Title: TBC1 domain family member 15 (Tbc1d15-17), Drosophila melanogaster

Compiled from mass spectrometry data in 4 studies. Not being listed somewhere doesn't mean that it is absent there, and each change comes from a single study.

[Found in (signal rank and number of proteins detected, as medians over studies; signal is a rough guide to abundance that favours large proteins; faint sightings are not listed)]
* S2R+ cells — rank 1600 of 4200 (1 study)
* testis — rank 3100 of 5700 (1 study)
* prepupa — rank 3500 of 6900 (1 study)

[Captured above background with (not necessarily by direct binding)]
* anti-dCoREST pull-downs from nuclear extracts of Drosophila melanogaster S2 cells; anti-dCoREST pull-down vs IgG control: 18-fold (n=4)